Title: Pre-rRNA-processing protein RIX1 (RIX1), Saccharomyces cerevisiae

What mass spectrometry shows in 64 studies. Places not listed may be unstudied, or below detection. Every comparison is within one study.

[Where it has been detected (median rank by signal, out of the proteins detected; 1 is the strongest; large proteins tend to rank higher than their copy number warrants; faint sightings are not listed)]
cultured cells; rank 1300 of 3500 (57 studies, middle half 1000 to 2000)

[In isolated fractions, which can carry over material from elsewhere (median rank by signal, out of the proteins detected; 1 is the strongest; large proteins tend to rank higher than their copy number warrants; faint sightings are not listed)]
cultured cells, 78,000 g pellet; rank 300 of 2800 (1 study)
cultured cells, ribosomes; rank 290 of 1900 (1 study)
cultured cells, crude membranes; rank 630 of 3500 (1 study)
cultured cells, nucleus; rank 700 of 3400 (1 study)
cultured cells, 24,000 g pellet; rank 720 of 3400 (1 study)
cultured cells, insoluble fraction; rank 720 of 3000 (2 studies, 710 to 720)
cultured cells, soluble fraction; rank 760 of 2700 (1 study)
cultured cells, chromatin; rank 1100 of 4600 (1 study)

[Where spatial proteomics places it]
nucleus; yeast cells

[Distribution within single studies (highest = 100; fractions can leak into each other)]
fractions of cultured cells: crude membranes 100, carbonate-washed membranes 53, whole 52, ER membranes, Rtn1 immunoisolation 20
fractions of cultured cells: 50 kDa filter retentate 100, 30 kDa filter retentate 91, 100 kDa filter retentate 42
fractions of cultured cells: 78,000 g pellet 100, 24,000 g pellet 38, 1,000 g pellet 28, cytosol 25, down to 6,000 g pellet 19

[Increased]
Zeocin vs untreated, in wild-type cells [chromatin fraction of alpha-factor G1-arrested Saccharomyces cerevisiae cells]: 1.6x (n=3)
2 h recovery vs YPE growth, wild type [Saccharomyces cerevisiae cells]: 1.9x (n=3)

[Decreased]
tunicamycin (4 h) vs untreated [wild-type Saccharomyces cerevisiae cells grown in SCD medium]: 1.7x (n=4)
tunicamycin (4 h) vs untreated, in rpn4 deletion cells [wild-type Saccharomyces cerevisiae cells grown in SCD medium]: 1.5x (n=4)
46 °C for 30 min vs 25 °C [soluble fraction of Saccharomyces cerevisiae cultures]: 4x (n=3)
nitrogen limitation (C/N 30) vs carbon limitation [Saccharomyces cerevisiae chemostat cultures at dilution rate 0.2 per hour]: 1.4x (n=2)
nitrogen limitation (C/N 50) vs carbon limitation [Saccharomyces cerevisiae chemostat cultures at dilution rate 0.2 per hour]: 1.6x (n=2)
NatA catalytic subunit (naa10) knockout vs wild type, both in synthetic complete medium at 30 °C [BY4741 yeast cells]: 3.3x (n=4)
heat stress 37 °C for 30 min vs 25 °C, both with bortezomib [Saccharomyces cerevisiae cells in culture, treated with bortezomib]: 1.5x (n=3)
42 °C for 30 min vs 25 °C, Hsf1-depleted Msn2/4-deleted cells [Saccharomyces cerevisiae anchor-away strain cells]: 1.6x (n=3)
2 ug/ml tunicamycin (3 h) vs untreated [whole-cell homogenate of Saccharomyces cerevisiae (strain SSY122) cells grown in SCD medium]: 1.6x (n=3)
ethanol vs glucose as carbon source, wild type [Saccharomyces cerevisiae cells]: 2.1x (n=4)

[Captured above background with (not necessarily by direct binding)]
His-Hsc82 pull-down vs untagged strain pull-down [cobalt-affinity pull-downs from UV-irradiated Saccharomyces cerevisiae W303 cells]: 26x (n=3)
His-Hsp90-Bpa pull-down vs untagged strain pull-down [cobalt-affinity pull-downs from UV-irradiated Saccharomyces cerevisiae W303 cells]: 16x (n=3)

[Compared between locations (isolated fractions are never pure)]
pellet vs supernatant fraction, unstressed [high-speed sedimentation fractions of cross-linked lysate of Saccharomyces cerevisiae cells expressing Myc-tagged Tpk3]: 4.8x higher (n=3)